Title: CELE_E01A2.5 Diphthine--ammonia ligase, Caenorhabditis elegans

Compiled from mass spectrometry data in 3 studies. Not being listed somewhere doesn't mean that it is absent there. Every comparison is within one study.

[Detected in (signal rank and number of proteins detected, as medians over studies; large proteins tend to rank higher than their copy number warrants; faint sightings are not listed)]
  whole organism: no. 2800 of 4500 (1 study)
  young adult: no. 3400 of 4900 (1 study)

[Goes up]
  ncl-1 RNAi vs control RNAi at adult day 12, in whole adult Caenorhabditis elegans worms fed E. coli HT115: 2.1× (n=5)